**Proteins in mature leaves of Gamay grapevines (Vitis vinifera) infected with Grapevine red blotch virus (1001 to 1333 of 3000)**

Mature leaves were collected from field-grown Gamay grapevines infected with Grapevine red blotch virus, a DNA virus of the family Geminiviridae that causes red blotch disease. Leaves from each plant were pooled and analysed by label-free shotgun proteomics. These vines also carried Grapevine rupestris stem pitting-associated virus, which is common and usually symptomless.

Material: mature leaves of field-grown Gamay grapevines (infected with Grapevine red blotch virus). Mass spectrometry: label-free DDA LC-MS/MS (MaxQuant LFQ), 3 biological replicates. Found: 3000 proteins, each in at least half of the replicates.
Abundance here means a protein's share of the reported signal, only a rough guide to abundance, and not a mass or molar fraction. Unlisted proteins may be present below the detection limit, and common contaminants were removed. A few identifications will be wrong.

rank	gene	description	amount (ppm)	seen in
1001	VIT_11s0016g04690	Heme-binding-like protein, chloroplastic	43	3/3
1002	VIT_04s0008g05990	threonine synthase	43	3/3
1003	HT8	Hexose transporter	43	3/3
1004	VIT_07s0031g00820	Methionine aminopeptidase	43	3/3
1005	VIT_12s0028g00350	T-complex protein 1 subunit epsilon	43	3/3
1006	rpl22	50S ribosomal protein L22, chloroplastic	43	3/3
1007	VIT_05s0020g01880	NAD(P)-binding Rossmann-fold superfamily protein	43	3/3
1008	VIT_11s0037g00340	Homoserine kinase	43	3/3
1009	VIT_01s0244g00030	Acyl carrier protein	43	3/3
1010	VITISV_008875	Coatomer subunit delta	42	3/3
1011	VITISV_001775	methylcrotonoyl-CoA carboxylase	42	3/3
1012	VIT_06s0004g02120	Dicarboxylate transporter 1, chloroplastic	42	3/3
1013	VIT_11s0016g00760	Ubiquinone biosynthesis protein	42	3/3
1014	VIT_16s0098g00940	Sigma 54 modulation/S30EA ribosomal protein C-terminal domain-containing protein	42	3/3
1015	VIT_12s0057g01470	Ras-related protein RABB1c	42	3/3
1016	VIT_18s0001g13250	Thioredoxin	42	3/3
1017	VIT_17s0000g02400	Amidase domain-containing protein	42	3/3
1018	VIT_07s0005g05160	AAA+ ATPase domain-containing protein	42	3/3
1019	VIT_00s1506g00010	Ras-related protein RABB1c	42	3/3
1020	VIT_03s0038g00800	NADP-dependent oxidoreductase domain-containing protein	42	3/3
1021	TIP2	Aquaporin TIP2	42	3/3
1022	VIT_04s0008g03010	aspartate--tRNA ligase	42	3/3
1023	VIT_16s0115g00080	50S ribosomal protein L35	42	3/3
1024	accD	Acetyl-coenzyme A carboxylase carboxyl transferase subunit beta, chloroplastic	42	3/3
1025	VIT_06s0061g00460	Lactoylglutathione lyase	42	3/3
1026	VIT_02s0025g01410	Long-chain-fatty-acid--CoA ligase	41	3/3
1027	VIT_10s0003g03850	Protease Do-like 5, chloroplastic	41	3/3
1028	VIT_09s0018g01270	Ribulose bisphosphate carboxylase/oxygenase activase, chloroplastic	41	3/3
1029	VITISV_033219	40S ribosomal protein S21	41	3/3
1030	PFK	ATP-dependent 6-phosphofructokinase	41	3/3
1031	VIT_14s0030g01170	Uncharacterized protein	41	3/3
1032	VIT_07s0031g02410	PsbP C-terminal domain-containing protein	41	3/3
1033	VIT_05s0094g00990	Glycosyltransferase	41	3/3
1034	VIT_17s0000g05800	Aldehyde dehydrogenase domain-containing protein	41	3/3
1035	VIT_00s0174g00190	Large ribosomal subunit protein uL18 C-terminal eukaryotes domain-containing protein	41	3/3
1036	VIT_10s0116g00560	Tyrosinase copper-binding domain-containing protein	41	3/3
1037	VIT_10s0003g00250	Alpha-1,4 glucan phosphorylase	41	3/3
1038	VIT_00s0324g00070	Glycosyltransferase	41	3/3
1039	VIT_09s0018g00400	DUF1995 domain-containing protein	40	3/3
1040	VIT_11s0118g00810	Peptidyl-prolyl cis-trans isomerase	40	3/3
1041	VIT_18s0001g10780	Succinate dehydrogenase subunit 5, mitochondrial	40	3/3
1042	VIT_18s0001g03850	30S ribosomal protein S13, chloroplastic	40	3/3
1043	VIT_07s0104g01240	Protease Do-like PDZ domain-containing protein	40	3/3
1044	VIT_16s0050g01490	Uncharacterized protein	40	3/3
1045	VIT_08s0007g06520	Actin-97	40	3/3
1046	VIT_14s0068g02110	Sulfite oxidase	40	3/3
1047	VIT_03s0038g02670	Uncharacterized protein	40	3/3
1048	VIT_00s0373g00040	malate dehydrogenase	40	3/3
1049	VIT_15s0021g01370	Uncharacterized protein	40	3/3
1050	VITISV_014431	Ras-related protein RHN1	40	3/3
1051	VIT_03s0038g04270	STI1/HOP DP domain-containing protein	40	3/3
1052	VIT_05s0094g01130	Enoyl reductase (ER) domain-containing protein	40	3/3
1053	VIT_14s0030g02020	NADP-dependent oxidoreductase domain-containing protein	40	3/3
1054	VITISV_002057	phosphoribosylformylglycinamidine cyclo-ligase	39	3/3
1055	VIT_03s0132g00200	methylmalonate-semialdehyde dehydrogenase (CoA acylating)	39	3/3
1056	VIT_08s0032g01180	RRM domain-containing protein	39	3/3
1057	VIT_04s0008g07020	Rieske domain-containing protein	39	3/3
1058	VITISV_013832	DUF538 domain-containing protein	39	3/3
1059	VIT_12s0178g00020	Endoplasmic reticulum-Golgi intermediate compartment protein 3	39	3/3
1060	VITISV_012293	Kinesin motor domain-containing protein	39	3/3
1061	VIT_08s0007g03620	60S acidic ribosomal protein P2B	39	3/3
1062	VIT_04s0210g00180	Isopropylmalate dehydrogenase-like domain-containing protein	39	3/3
1063	VIT_19s0027g00780	NADH dehydrogenase [ubiquinone] flavoprotein 1, mitochondrial	39	3/3
1064	VIT_12s0035g01140	Uncharacterized protein	39	3/3
1065	PFP-BETA	Pyrophosphate--fructose 6-phosphate 1-phosphotransferase subunit beta	39	3/3
1066	VIT_01s0010g00920	Uncharacterized protein	39	3/3
1067	VIT_19s0014g04710	MORF/ORRM1/DAG-like MORF domain-containing protein	39	3/3
1068	VIT_18s0001g07960	Serine hydroxymethyltransferase	38	3/3
1069	VIT_14s0060g02160	ATP-dependent Clp protease proteolytic subunit	38	3/3
1070	VIT_07s0005g04860	Glutaredoxin domain-containing protein	38	3/3
1071	VIT_05s0051g00440	GDT1 family protein	38	3/3
1072	VITISV_044164	Chlorophyllase	38	3/3
1073	VITISV_036396	NADH dehydrogenase [ubiquinone] flavoprotein 2, mitochondrial	38	3/3
1074	VIT_00s0225g00020	Large ribosomal subunit protein uL15/eL18 domain-containing protein	38	3/3
1075	VIT_08s0007g06890	60S ribosomal protein L21-1	38	3/3
1076	VIT_00s0264g00030	Aconitate hydratase	38	3/3
1077	VIT_04s0008g06870	Putative steroid-binding protein 3	38	3/3
1078	VITISV_002230	PHD-type domain-containing protein	38	3/3
1079	VIT_09s0002g06980	PIFI-like Ig-like domain-containing protein	38	3/3
1080	VIT_06s0004g04280	ADF-H domain-containing protein	38	3/3
1081	VIT_07s0031g01640	ABC transporter F family member 5	37	3/3
1082	VIT_01s0011g04410	Sec-independent protein translocase protein TATC, chloroplastic	37	3/3
1083	VIT_14s0060g01250	Antigenic heat-stable 120 kDa protein	37	2/3
1084	VIT_05s0077g01430	Importin subunit alpha	37	3/3
1085	VIT_13s0019g00810	methionine--tRNA ligase	37	3/3
1086	VIT_18s0001g03660	ACT domain-containing protein	37	3/3
1087	VIT_07s0104g01800	glutathione transferase	37	3/3
1088	VIT_13s0074g00150	Dihydrolipoamide acetyltransferase component of pyruvate dehydrogenase complex	37	3/3
1089	VITISV_005100	PDZ domain-containing protein	37	3/3
1090	VIT_16s0098g00830	NAC-A/B domain-containing protein	37	3/3
1091	VIT_17s0000g09780	peptide-methionine (S)-S-oxide reductase	36	3/3
1092	VIT_02s0025g03970	30S ribosomal protein S1	36	3/3
1093	VIT_05s0077g01470	COBRA C-terminal domain-containing protein	36	3/3
1094	VIT_10s0003g04390	ABC-type xenobiotic transporter	36	3/3
1095	VIT_16s0039g01410	Methyltransferase type 11 domain-containing protein	36	3/3
1096	VIT_18s0001g11470	Cytochrome P450 82A3	36	3/3
1097	VIT_06s0004g00480	Tubulin alpha chain	36	3/3
1098	VIT_14s0171g00190	Protoporphyrinogen oxidase	36	3/3
1099	pVvSPDS	spermidine synthase	36	3/3
1100	VIT_08s0058g01230	Non-specific lipid-transfer protein	36	3/3
1101	VIT_12s0142g00420	HMA domain-containing protein	36	3/3
1102	VIT_09s0002g06660	RNA helicase	36	3/3
1103	VIT_16s0050g02630	AAA+ ATPase domain-containing protein	36	3/3
1104	VIT_08s0007g00130	Heat shock cognate 70 kDa protein	36	3/3
1105	VIT_08s0040g03320	Arginine biosynthesis bifunctional protein ArgJ, chloroplastic	36	3/3
1106	VIT_06s0004g05430	Tropinone reductase-like, chloroplastic	36	3/3
1107	VIT_05s0020g04800	H15 domain-containing protein	36	3/3
1108	VIT_13s0019g00250	Large ribosomal subunit protein uL23 N-terminal domain-containing protein	36	3/3
1109	VIT_14s0083g01010	DSBA-like thioredoxin domain-containing protein	36	3/3
1110	VIT_13s0073g00560	DnaJ protein-like	36	3/3
1111	VIT_04s0023g01300	Xaa-Pro aminopeptidase	36	3/3
1112	VIT_08s0007g06200	Rhodanese domain-containing protein	35	3/3
1113	VITISV_011364	40S ribosomal protein S7	35	3/3
1114	VIT_08s0056g01070	Protein DETOXIFICATION	35	3/3
1115	VITISV_000871	Acyl-coenzyme A oxidase	35	3/3
1116	VIT_06s0061g00080	Saccharopine dehydrogenase NADP binding domain-containing protein	35	3/3
1117	atpI	ATP synthase subunit a, chloroplastic	35	3/3
1118	VITISV_019718	Fungal lipase-like domain-containing protein	35	3/3
1119	VIT_06s0004g01360	Selenoprotein O	35	3/3
1120	VIT_12s0057g01020	FAS1 domain-containing protein	35	3/3
1121	VIT_04s0044g00560	Histone H3	35	3/3
1122	VIT_11s0037g01130	Tetraspanin-8	35	3/3
1123	VIT_17s0000g04650	CYTH domain-containing protein	35	3/3
1124	VIT_02s0012g00560	Tobamovirus multiplication protein 2A	35	3/3
1125	VIT_02s0012g01170	Pyruvate kinase	35	3/3
1126	VIT_05s0051g00830	dihydroxy-acid dehydratase	34	3/3
1127	VIT_17s0000g08170	T-complex protein 1 subunit gamma	34	3/3
1128	VIT_03s0038g04420	J domain-containing protein	34	3/3
1129	VIT_03s0038g00290	V-type proton ATPase subunit a	34	3/3
1130	VIT_19s0090g01760	NADH-ubiquinone oxidoreductase 21kDa subunit N-terminal domain-containing protein	34	3/3
1131	VIT_07s0005g00250	Co-chaperone protein p23	34	3/3
1132	VITISV_037862	leucine--tRNA ligase	34	3/3
1133	VIT_16s0050g00870	C2 domain-containing protein	34	3/3
1134	VITISV_022060	Ferredoxin	34	3/3
1135	VIT_04s0008g01410	RanBD1 domain-containing protein	34	3/3
1136	VIT_07s0005g04600	Alcohol dehydrogenase class-III	34	3/3
1137	VITISV_040398	Type II peroxiredoxin 1	34	3/3
1138	VIT_05s0094g01160	Enoyl reductase (ER) domain-containing protein	33	3/3
1139	VIT_19s0177g00220	Electron transfer flavoprotein subunit alpha	33	3/3
1140	VIT_12s0034g00080	Glycosyltransferase	33	3/3
1141	VIT_02s0025g02780	60S acidic ribosomal protein P1	33	3/3
1142	VIT_03s0063g02300	ATP-dependent Clp protease proteolytic subunit	33	3/3
1143	VIT_11s0016g00830	Methylthioribose-1-phosphate isomerase	33	3/3
1144	VITISV_007348	fructose-bisphosphatase	33	3/3
1145	VITISV_036609	Dienelactone hydrolase domain-containing protein	33	3/3
1146	VIT_09s0002g00790	beta-ketoacyl-[acyl-carrier-protein] synthase I	33	3/3
1147	VIT_10s0116g01920	Uncharacterized protein	33	3/3
1148	VIT_07s0005g02010	Nitrogen regulatory protein P-II-like	33	3/3
1149	VIT_13s0019g04590	ArsA/GET3 Anion-transporting ATPase-like domain-containing protein	33	3/3
1150	VIT_01s0011g03410	Ubiquitin receptor RAD23	33	3/3
1151	VIT_15s0045g01310	UMP-CMP kinase	33	3/3
1152	VIT_08s0040g00320	non-reducing end alpha-L-arabinofuranosidase	33	3/3
1153	VIT_03s0063g01150	Fe2OG dioxygenase domain-containing protein	33	3/3
1154	VIT_15s0046g03390	RCK N-terminal domain-containing protein	33	3/3
1155	VIT_04s0023g00600	Isopentenyl diphosphate isomerase II(IPI2)	33	3/3
1156	VITISV_026490	Uroporphyrinogen decarboxylase	33	3/3
1157	VIT_06s0004g02380	NAD-dependent epimerase/dehydratase domain-containing protein	33	3/3
1158	VITISV_013255	Translation factor GUF1 homolog, chloroplastic	33	3/3
1159	VIT_17s0000g02860	Tr-type G domain-containing protein	33	3/3
1160	VIT_06s0004g03140	Isovaleryl-CoA dehydrogenase, mitochondrial	33	3/3
1161	VIT_04s0044g00530	Plastid lipid-associated protein/fibrillin conserved domain-containing protein	33	3/3
1162	VIT_18s0001g09570	NADP-dependent oxidoreductase domain-containing protein	33	3/3
1163	VIT_01s0010g03660	Uncharacterized protein	33	3/3
1164	VITISV_040069	UDP-glycosyltransferase 83A1	32	3/3
1165	VITISV_037711	glycerol kinase	32	3/3
1166	Rps5	Uncharacterized protein	32	3/3
1167	VIT_02s0025g00370	2-C-methyl-D-erythritol 2,4-cyclodiphosphate synthase domain-containing protein	32	3/3
1168	VIT_04s0023g03120	Histone H3.3	32	3/3
1169	VIT_04s0043g00380	LOW protein: ammonium transporter 1-like protein	32	3/3
1170	VIT_01s0011g04670	ABC transporter G family member 7	32	3/3
1171	VIT_02s0025g01180	Mitochondrial adenine nucleotide transporter ADNT1	32	3/3
1172	VIT_00s0260g00060	Peptidylprolyl isomerase	32	3/3
1173	VIT_18s0001g03300	Aminotransferase class I/classII large domain-containing protein	32	3/3
1174	VIT_17s0000g04660	Agmatine deiminase	32	3/3
1175	VIT_14s0068g02030	Mitochondrial import receptor subunit TOM20	31	3/3
1176	PIP2	Aquaporin PIP22	31	3/3
1177	VIT_10s0003g03150	60S ribosomal protein L18a	31	3/3
1178	VITISV_026424	PsbP C-terminal domain-containing protein	31	3/3
1179	VIT_15s0048g01890	Peroxisomal membrane protein 11C	31	3/3
1180	VITISV_004153	NAD-dependent epimerase/dehydratase domain-containing protein	31	3/3
1181	VIT_17s0000g05030	UDP-arabinopyranose mutase	31	3/3
1182	VIT_00s0533g00020	FAD-binding domain-containing protein	31	3/3
1183	VIT_19s0085g01130	THAP4-like heme-binding domain-containing protein	31	3/3
1184	VIT_09s0002g06120	Lipoyl-binding domain-containing protein	31	3/3
1185	CCS	Uncharacterized protein	31	3/3
1186	VIT_07s0151g00860	AB hydrolase-1 domain-containing protein	30	3/3
1187	VIT_15s0048g00370	transketolase	30	3/3
1188	VIT_06s0004g00830	Serine/threonine-protein phosphatase	30	3/3
1189	VIT_13s0067g02950	Macro domain-containing protein	30	3/3
1190	VIT_14s0068g00420	alpha-amylase	30	3/3
1191	VIT_17s0000g07650	aminobutyraldehyde dehydrogenase	30	3/3
1192	VIT_13s0067g03000	beta-galactosidase	30	3/3
1193	VIT_16s0050g01510	Protein SGT1-like B	30	3/3
1194	VITISV_019972	Reverse transcriptase domain-containing protein	30	2/3
1195	VIT_05s0020g04600	Photosynthetic NDH subunit of subcomplex B 5, chloroplastic	30	3/3
1196	VIT_06s0004g04470	Heat shock cognate 70 kDa protein	30	3/3
1197	VIT_09s0002g01040	Subtilisin-like protease SBT1.4	30	3/3
1198	VITISV_008125	Selenoprotein H	30	3/3
1199	VITISV_024651	Peptidylprolyl isomerase	30	3/3
1200	VIT_13s0019g05130	Carboxypeptidase	30	3/3
1201	VITISV_037578	Uncharacterized protein	30	3/3
1202	Pel	Pectate lyase	30	3/3
1203	VIT_17s0000g08410	Peroxisomal membrane protein PEX14	30	3/3
1204	VITISV_032961	MBD domain-containing protein	30	3/3
1205	VIT_09s0096g00090	Heat shock 70 kDa protein 17	30	3/3
1206	VITISV_034608	UBC core domain-containing protein	30	3/3
1207	VITISV_036125	Mce/MlaD domain-containing protein	30	3/3
1208	VIT_06s0004g06390	Glycosyltransferase	30	3/3
1209	VIT_01s0011g04050	Cytidyltransferase-like domain-containing protein	30	3/3
1210	VIT_15s0048g02080	SRP54-type proteins GTP-binding domain-containing protein	30	3/3
1211	VIT_19s0015g01380	Enhancer of mRNA-decapping protein 4	30	3/3
1212	VIT_16s0039g02220	Importin N-terminal domain-containing protein	30	3/3
1213	VIT_02s0012g00100	60S ribosomal protein L37a	30	3/3
1214	VIT_11s0037g00850	Uncharacterized protein	30	3/3
1215	VIT_18s0166g00300	Histidinol dehydrogenase, chloroplastic	30	3/3
1216	ndhI	NAD(P)H-quinone oxidoreductase subunit I, chloroplastic	30	3/3
1217	VIT_08s0032g00910	FAS1 domain-containing protein	30	3/3
1218	nad9	NADH dehydrogenase subunit 9	30	3/3
1219	VIT_14s0128g00400	Mitochondrial Rho GTPase	30	3/3
1220	VIT_17s0000g10250	26S proteasome regulatory subunit RPN7	29	3/3
1221	VIT_12s0035g01130	Elongation factor 1-gamma	29	3/3
1222	VIT_01s0026g01000	DExH-box ATP-dependent RNA helicase DExH15 chloroplastic	29	3/3
1223	VIT_18s0001g09420	PRISE-like Rossmann-fold domain-containing protein	29	3/3
1224	VIT_18s0001g01080	Thioredoxin-like fold domain-containing protein	29	3/3
1225	VITISV_024612	ATP-dependent Clp protease proteolytic subunit	29	3/3
1226	VIT_10s0071g01060	Pyruvate kinase	29	3/3
1227	VIT_13s0147g00220	ACT domain-containing protein ACR	29	3/3
1228	VIT_14s0128g00030	PsbP C-terminal domain-containing protein	29	3/3
1229	VIT_01s0010g02460	Glyceraldehyde-3-phosphate dehydrogenase	29	3/3
1230	VIT_04s0023g02120	GTPase Era	29	3/3
1231	VIT_06s0004g06170	Thylakoid soluble phosphoprotein TSP9	29	3/3
1232	VIT_14s0066g00450	Altered inheritance of mitochondria protein 32	29	3/3
1233	VITISV_029074	Galactokinase N-terminal domain-containing protein	29	3/3
1234	VITISV_031886	Uncharacterized protein	29	3/3
1235	VIT_02s0154g00100	transaldolase	29	3/3
1236	VITISV_011421	Protein-ribulosamine 3-kinase, chloroplastic	29	3/3
1237	VIT_15s0048g00420	arginase	29	3/3
1238	VITISV_002812	Histone H2A	29	3/3
1239	VITISV_021053	Band 7 domain-containing protein	29	3/3
1240	GER6	Uncharacterized protein	29	3/3
1241	VIT_14s0068g02070	Peptidase M48 domain-containing protein	29	3/3
1242	VIT_06s0009g02230	Cysteine proteinase inhibitor	28	3/3
1243	VIT_13s0019g02360	Delta-1-pyrroline-5-carboxylate synthase	28	3/3
1244	VIT_09s0002g03250	Profilin	28	3/3
1245	VIT_16s0039g00530	Protein BOLA4, chloroplastic/mitochondrial	28	3/3
1246	VIT_04s0023g03820	3-dehydroquinate synthase, chloroplastic	28	3/3
1247	VIT_13s0019g02350	Mitochondrial glycoprotein	28	3/3
1248	VIT_17s0000g04910	beta-aspartyl-peptidase	28	3/3
1249	VIT_04s0008g06540	Eukaryotic translation initiation factor 5A	28	3/3
1250	GDH	L-galactose dehydrogenase	28	3/3
1251	VIT_19s0014g05020	Histone H2A	28	3/3
1252	EIF6	Eukaryotic translation initiation factor 6	28	3/3
1253	VIT_08s0007g01640	Carbohydrate kinase PfkB domain-containing protein	28	3/3
1254	VIT_05s0020g03130	Phytocyanin domain-containing protein	28	3/3
1255	VITISV_030148	C2 domain-containing protein	28	3/3
1256	VIT_14s0066g00180	Ras-related protein RABB1b	28	3/3
1257	VIT_01s0182g00050	[fructose-bisphosphate aldolase]-lysine N-methyltransferase	28	3/3
1258	ndhA	NAD(P)H-quinone oxidoreductase subunit 1, chloroplastic	28	3/3
1259	VIT_19s0014g01710	EF-hand domain-containing protein	28	3/3
1260	VIT_03s0088g01170	Proline iminopeptidase	28	3/3
1261	VIT_05s0020g01840	Divinyl chlorophyllide a 8-vinyl-reductase, chloroplastic	28	3/3
1262	VIT_05s0020g02800	ATP-dependent (S)-NAD(P)H-hydrate dehydratase	28	3/3
1263	VIT_01s0011g00690	UDP-glucose 6-dehydrogenase	28	3/3
1264	VITISV_003948	NAD-dependent epimerase/dehydratase domain-containing protein	28	3/3
1265	VITISV_016426	Acetylornithine deacetylase	28	3/3
1266	VIT_06s0004g06520	HP domain-containing protein	27	3/3
1267	VIT_04s0023g03620	26S proteasome non-ATPase regulatory subunit 4 homolog	27	3/3
1268	VIT_07s0129g00310	Formamidase	27	3/3
1269	VIT_08s0217g00020	ERBB-3 BINDING PROTEIN 1	27	3/3
1270	VIT_10s0092g00590	non-specific serine/threonine protein kinase	27	3/3
1271	VIT_13s0019g00550	ADF-H domain-containing protein	27	3/3
1272	VIT_07s0031g03200	Ferrochelatase	27	3/3
1273	VIT_15s0021g02050	Phosphoglycerate mutase-like protein 1	27	3/3
1274	VIT_16s0098g01780	Starch synthase, chloroplastic/amyloplastic	27	3/3
1275	VIT_08s0040g01710	Phenylalanine ammonia-lyase	27	3/3
1276	VIT_14s0068g01370	Translocon-associated protein subunit beta	27	3/3
1277	VIT_03s0038g04560	40S ribosomal protein S25	27	3/3
1278	VIT_16s0013g00240	4a-hydroxytetrahydrobiopterin dehydratase	27	3/3
1279	VIT_08s0040g00600	NAC-A/B domain-containing protein	27	3/3
1280	VIT_03s0038g03560	Chromo domain-containing protein	27	3/3
1281	VIT_18s0089g01210	(S)-ureidoglycine aminohydrolase cupin domain-containing protein	27	3/3
1282	VIT_15s0048g01750	Fasciclin-like arabinogalactan protein 10	27	3/3
1283	VIT_06s0004g04510	Heat shock cognate 70 kDa protein	27	3/3
1284	VIT_14s0060g01230	Lon protease homolog, mitochondrial	27	3/3
1285	VIT_14s0066g01340	Single-stranded DNA binding protein Ssb-like OB fold domain-containing protein	27	3/3
1286	VIT_07s0005g01470	Calcium-dependent phosphotriesterase superfamily protein	27	3/3
1287	METK4	S-adenosylmethionine synthase 4	26	3/3
1288	VIT_10s0003g02880	starch synthase	26	3/3
1289	VIT_15s0048g00750	4-hydroxy-tetrahydrodipicolinate synthase	26	3/3
1290	VIT_19s0090g00910	Pyridoxal phosphate homeostasis protein	26	3/3
1291	VITISV_018906	Glycine-rich protein 2	26	3/3
1292	VIT_10s0042g01220	protein-synthesizing GTPase	26	3/3
1293	VITISV_001979	Alpha/beta hydrolase fold-3 domain-containing protein	26	3/3
1294	VIT_06s0004g05870	Tubulin beta chain	26	3/3
1295	VITISV_004401	Adenylosuccinate lyase	26	3/3
1296	VIT_11s0016g01870	Acetyltransferase component of pyruvate dehydrogenase complex	26	3/3
1297	VIT_19s0085g01190	ABC transporter D family member 2, chloroplastic	26	3/3
1298	VIT_00s0515g00010	Phospholipase/carboxylesterase/thioesterase domain-containing protein	26	3/3
1299	VIT_17s0000g02910	Microbial collagenase	26	3/3
1300	VIT_14s0006g00350	Glutamine synthetase	26	3/3
1301	VIT_01s0010g02180	Uncharacterized protein	26	3/3
1302	VIT_14s0030g01720	ChrR-like cupin domain-containing protein	26	3/3
1303	VIT_00s0184g00030	FHA domain-containing protein	26	2/3
1304	VIT_10s0042g00950	Succinate--CoA ligase	26	3/3
1305	VIT_05s0102g00710	fructokinase	26	3/3
1306	VITISV_024563	Sucrose synthase	26	3/3
1307	VIT_14s0128g00470	DUF1995 domain-containing protein	26	3/3
1308	VIT_02s0012g01800	CS domain-containing protein	26	3/3
1309	VITISV_007608	Adenosine kinase	26	3/3
1310	VIT_18s0001g07640	Protein ECERIFERUM 2	26	3/3
1311	VITISV_040920	40S ribosomal protein S27	26	3/3
1312	VITISV_032086	Purple acid phosphatase	25	3/3
1313	VIT_02s0025g02000	30S ribosomal protein S6 alpha, chloroplastic	25	3/3
1314	VIT_17s0000g02160	Uncharacterized protein	25	3/3
1315	VITISV_023376	HMG box domain-containing protein	25	3/3
1316	VIT_03s0017g01930	Cytochrome P450 97B2, chloroplastic	25	3/3
1317	VIT_06s0004g02620	Phenylalanine ammonia-lyase	25	3/3
1318	VIT_05s0049g01930	RRM domain-containing protein	25	3/3
1319	VITISV_016566	NADH:ubiquinone reductase (non-electrogenic)	25	3/3
1320	VIT_03s0088g00500	Aminoacyl-transfer RNA synthetases class-II family profile domain-containing protein	25	3/3
1321	VIT_07s0005g00840	Ribosomal protein L19	25	3/3
1322	VITISV_033665	Uncharacterized protein	25	3/3
1323	VIT_10s0003g02660	Ribosome maturation factor RimM	25	3/3
1324	VIT_18s0001g01430	Uncharacterized protein	25	3/3
1325	VIT_14s0066g00050	Protein SIEVE ELEMENT OCCLUSION B	25	3/3
1326	VIT_00s0601g00030	ADP-ribosylation factor-like protein 8a	25	3/3
1327	VIT_16s0098g01280	Rhodanese domain-containing protein	25	3/3
1328	VIT_03s0063g00610	Enoyl reductase (ER) domain-containing protein	25	3/3
1329	VIT_11s0016g03720	Aspartate aminotransferase	25	3/3
1330	VIT_15s0046g03380	K(+) efflux antiporter 2, chloroplastic	25	3/3
1331	VIT_17s0000g05230	Uncharacterized protein	25	3/3
1332	VIT_05s0049g00180	Delta(3)-Delta(2)-enoyl-CoA isomerase	25	3/3
1333	VIT_08s0007g08390	Uncharacterized protein	25	3/3